## Mus musculus Bhlhe22 Class E basic helix-loop-helix protein 22

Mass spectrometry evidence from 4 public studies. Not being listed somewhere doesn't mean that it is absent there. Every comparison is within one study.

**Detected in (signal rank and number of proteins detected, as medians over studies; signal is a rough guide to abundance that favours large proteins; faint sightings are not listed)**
hippocampal neurons [#4500 of 8000 (1 study)]
retina [#4900 of 7700 (1 study)]
primary neurons [#6300 of 9200 (1 study)]

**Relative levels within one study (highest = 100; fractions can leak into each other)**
fractions of neural stem cells: nucleus 100, whole 22, cytosol 9

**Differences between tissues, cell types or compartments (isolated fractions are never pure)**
nucleus vs whole cell input [mouse neural stem cells]: 3.8x higher (n=4)
nucleus vs cytosol [mouse neural stem cells]: 7.8x higher (n=4)